Title: Protein content of blood plasma from mechanically ventilated human ICU patients without pneumonia

Heparin plasma was taken from intubated adults in an intensive care unit on the day of their first lavage. An expert panel judged that these patients did not have pneumonia, which makes them a critically ill comparison group for infected patients.

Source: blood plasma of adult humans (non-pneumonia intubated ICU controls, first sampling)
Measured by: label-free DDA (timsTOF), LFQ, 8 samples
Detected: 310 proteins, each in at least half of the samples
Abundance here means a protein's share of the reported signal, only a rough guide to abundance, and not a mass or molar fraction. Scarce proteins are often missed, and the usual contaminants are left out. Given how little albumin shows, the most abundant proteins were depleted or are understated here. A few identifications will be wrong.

symbol,abundance (%),detected in
ALB,13,8/8
IGKC,7.3,8/8
HP,3.3,8/8
IGLL5,3.3,8/8
ORM1,3.1,8/8
SERPINA1,3,8/8
IGLC3/IGLC2,3,8/8
IGHG2,2.9,8/8
IGHG3,2.9,8/8
FGG,2.8,8/8
SAA1,2.6,8/8
APOA1,2.2,8/8
SERPINA3,2.2,8/8
FGA,2.1,8/8
FGB,2,8/8
A2M,1.9,8/8
C3,1.8,8/8
IGHA1,1.8,8/8
TF,1.8,8/8
HBA1,1.5,8/8
HPX,1.4,8/8
APOC3,1.4,8/8
ORM2,1.3,8/8
IGKV3-20,1.3,8/8
HBB,1.3,8/8
KLKB1,1.1,8/8
IGKV1-33,1,8/8
CP,0.92,8/8
APOH,0.79,8/8
SERPING1,0.77,8/8
GC,0.73,8/8
CLU,0.65,8/8
CRP,0.63,8/8
IGHV3-23,0.6,8/8
APOB,0.57,8/8
IGKV4-1,0.55,8/8
C4B,0.54,8/8
LRG1,0.52,8/8
ITIH4,0.52,8/8
CFB,0.51,8/8
IGHG4,0.5,8/8
VTN,0.45,8/8
IGKV2D-29,0.45,8/8
AMBP,0.44,8/8
SAA2,0.44,8/8
KNG1,0.41,8/8
APOC1,0.4,8/8
C4BPA,0.4,8/8
A1BG,0.39,8/8
AHSG,0.39,8/8
APOA2,0.38,8/8
AZGP1,0.38,8/8
AGT,0.36,8/8
F2,0.33,8/8
CFH,0.32,8/8
C9,0.31,8/8
IGHG1,0.31,8/8
IGLV3-21,0.3,8/8
IGHV5-51,0.28,8/8
SERPINC1,0.26,8/8
IGKV2D-28/IGKV2-28,0.26,8/8
APOE,0.26,8/8
IGHV3-74,0.26,8/8
SERPINF2,0.25,8/8
ITIH2,0.24,8/8
APOC2,0.23,8/8
HRG,0.23,8/8
ITIH1,0.23,8/8
JCHAIN,0.22,8/8
IGHV3-72,0.22,8/8
PLG,0.21,8/8
C1QC,0.2,8/8
APCS,0.17,8/8
C1R,0.17,8/8
IGKV1D-12,0.17,8/8
RBP4,0.16,8/8
APOD,0.15,8/8
PON1,0.15,8/8
C1QB,0.15,8/8
SAA4,0.15,8/8
CFI,0.14,8/8
CD5L,0.14,8/8
SERPIND1,0.14,8/8
PSMC1,0.14,7/8
APOA4,0.14,8/8
GSN,0.13,8/8
B2M,0.13,8/8
C6,0.13,8/8
C5,0.12,8/8
C1S,0.12,8/8
IGHV1-2,0.12,8/8
ACTB,0.12,8/8
GPX3,0.12,8/8
SERPINA6,0.11,8/8
HPR,0.11,8/8
C1QA,0.11,8/8
C4A,0.11,8/8
IGLV1-47,0.11,8/8
SERPINF1,0.099,8/8
LBP,0.099,8/8
CPN2,0.095,8/8
APOF,0.091,8/8
C7,0.088,8/8
ITIH3,0.087,8/8
C4BPB,0.084,8/8
F5,0.081,8/8
IGLV8-61,0.077,8/8
IGKV3-7,0.076,8/8
HBD,0.074,8/8
FBLN1,0.072,8/8
AFM,0.07,8/8
C8A,0.069,8/8
C8B,0.068,8/8
F12,0.067,8/8
CFHR1,0.065,8/8
FCGBP,0.065,7/8
IGLV3-10,0.063,8/8
IGHM,0.063,8/8
IGHV3-30,0.063,8/8
LUM,0.06,8/8
IGKV1-5,0.059,8/8
IGLV1-51,0.059,8/8
SELENOP,0.058,8/8
IGHV4-34,0.057,8/8
APOL1,0.056,8/8
IGKV3-15,0.053,7/8
IGLV6-57,0.05,8/8
ANPEP,0.047,8/8
C8G,0.046,8/8
CA1,0.041,8/8
CFHR2,0.041,8/8
PGLYRP2,0.041,8/8
FN1,0.041,8/8
IGHV3-49,0.041,8/8
C2,0.04,8/8
IGLV7-46,0.037,8/8
IGKV2-24/IGKV2D-24,0.037,8/8
PROS1,0.037,8/8
SERPINA7,0.036,8/8
IGLV3-19,0.036,8/8
F9,0.033,8/8
MBL2,0.032,8/8
TTR,0.031,8/8
LGALS3BP,0.03,8/8
IGKV1D-13,0.03,7/8
CD14,0.03,8/8
IGLV3-25,0.03,8/8
PTGDS,0.029,6/8
CFD,0.028,7/8
CPN1,0.027,8/8
IGLL1,0.027,7/8
GAPDH,0.026,8/8
IGHV1-18,0.025,4/8
APOM,0.025,8/8
IGFBP2,0.025,8/8
HABP2,0.025,8/8
IGKV1-17,0.024,8/8
IGLV1-40,0.024,7/8
IGHD,0.024,7/8
TMSB4X,0.023,8/8
IGHV3-48,0.022,8/8
CLEC3B,0.022,8/8
MASP2,0.021,8/8
IGKV1-16,0.021,8/8
LPA,0.02,7/8
EFEMP1,0.02,8/8
LYZ,0.019,8/8
CPB2,0.019,8/8
F10,0.019,8/8
ECM1,0.018,8/8
PZP,0.018,6/8
C1RL,0.018,8/8
IGKV1-39,0.018,8/8
IGLV1-36,0.018,7/8
SERPINA10,0.017,8/8
PPBP,0.016,7/8
IGKV3D-20,0.016,7/8
IGKV1D-33,0.016,6/8
HSP90AB1,0.016,8/8
CST3,0.016,8/8
RNASE1,0.016,6/8
TUBA1B/TUBA1A/TUBA3E,0.016,8/8
APOC4,0.016,7/8
VWF,0.016,8/8
IGHV1-46,0.015,8/8
IGHV3-33,0.015,7/8
SERPINA4,0.015,8/8
LYVE1,0.015,7/8
IGHV2-26,0.015,8/8
FCN3,0.015,8/8
SDC1,0.015,7/8
PLTP,0.015,7/8
IGKV1-27,0.015,8/8
F13B,0.014,8/8
IGHV3OR16-9,0.013,6/8
FGL1,0.013,8/8
ATRN,0.013,8/8
IGHV3-43,0.013,7/8
CFHR4,0.013,8/8
QSOX1,0.012,8/8
CFHR5,0.012,8/8
PIGR,0.012,8/8
PFN1,0.012,8/8
IGLV2-18,0.011,7/8
IGHV1-69D,0.011,7/8
LCP1,0.011,8/8
FCGR3A,0.011,7/8
HGFAC,0.01,7/8
S100A9,0.01,6/8
BTD,0.01,8/8
IGHV1-24,0.0095,7/8
VASN,0.009,7/8
IGLV3-9,0.0085,8/8
MASP1,0.0085,8/8
PROC,0.0084,8/8
SELL,0.0084,8/8
A0A0G2JRQ6,0.0084,7/8
ADIPOQ,0.0081,7/8
IGHV3-73,0.0078,7/8
IGHV3-7,0.0078,7/8
MST1,0.0075,8/8
PRDX2,0.0074,8/8
FETUB,0.0074,5/8
EIF5A/EIF5AL1,0.0072,7/8
IGFBP4,0.0071,6/8
CFHR3,0.007,8/8
IGLV3-27,0.0069,5/8
TIMP1,0.0067,4/8
PKM,0.0067,6/8
WDR1,0.0067,4/8
TGFBI,0.0066,6/8
YWHAZ,0.0065,7/8
FCN2,0.0065,5/8
IGHV3-64,0.0065,6/8
SHBG,0.0063,5/8
IGHV4-39,0.0063,7/8
MYL12B/MYL12A/MYL9,0.0063,8/8
IGKV2-30/IGKV2D-30,0.0062,7/8
EEF1A1/EEF1A1P5/EEF1A2,0.0061,7/8
BCHE,0.0059,8/8
HNRNPK,0.0056,8/8
CNDP1,0.0053,7/8
THBS1,0.0053,6/8
IGLV2-11,0.0053,8/8
TKT,0.0052,8/8
F13A1,0.0052,8/8
EEF2,0.0052,5/8
CFP,0.005,7/8
IGKV2-40/IGKV2D-40,0.0049,6/8
IGHV3-15,0.0048,4/8
PRG4,0.0048,8/8
CAT,0.0048,7/8
IGHV2-70D/IGHV2-70,0.0047,5/8
LDHB,0.0045,8/8
GPLD1,0.0045,7/8
CA2,0.0045,6/8
IGHV4-28,0.0044,6/8
LCAT,0.0044,6/8
IGFALS,0.0042,6/8
HSPA5,0.0038,7/8
GP1BA,0.0037,8/8
VCAM1,0.0036,7/8
HSPA8,0.0035,7/8
CD163,0.0035,4/8
ALDOA,0.0034,8/8
HSPD1,0.0033,4/8
LCN2,0.0029,5/8
SPP1,0.0029,5/8
S100A12,0.0027,7/8
CFL1,0.0027,6/8
TAGLN2,0.0024,6/8
PPIA,0.0023,7/8
TFRC,0.0022,6/8
DEFA3/DEFA1,0.0021,6/8
HBG2/HBG1,0.002,6/8
SOD1,0.002,6/8
PSMA6,0.002,4/8
IGKV6D-21,0.002,5/8
S100A8,0.0019,5/8
ENO1,0.0019,7/8
LDHA,0.0018,6/8
CALR,0.0017,6/8
VCL,0.0017,6/8
VCP,0.0016,7/8
HSP90AA1,0.0015,6/8
BLVRB,0.0014,5/8
IGHV3-13,0.0014,5/8
SERPINA5,0.0014,5/8
SNCA,0.0013,6/8
IGHV1-69/IGHV1-46,0.0012,4/8
TUBB4B/TUBB4A,0.0011,4/8
S100A6,0.00091,5/8
TPM4/TPM2,0.00085,5/8
IGLC7,0.00081,5/8
SH3BGRL3,0.00074,5/8
LTF,0.00063,4/8
RAP1B/RAP1BL,0.00052,6/8
HSPA1A/HSPA1B,0.0005,4/8
ST13/ST13P4,0.00044,4/8
CCT6A,0.00036,4/8
REG1A,0.00033,4/8
TXN,0.0003,6/8
TPM3,0.0002,4/8
CALM1,0.0002,4/8
PRDX6,0.00016,5/8
ACTN1,0.00012,5/8
TPI1,0.00012,5/8
ALDOB,0.00011,4/8
SPTA1,0.000096,5/8
PGK1,0.00008,4/8

The list is typical plasma, led by albumin, immunoglobulins, haptoglobin and fibrinogen. Acute-phase proteins such as serum amyloid A-1, C-reactive protein and alpha-1-acid glycoprotein rank high, as expected in critical illness. Hemoglobin chains point to some hemolysis.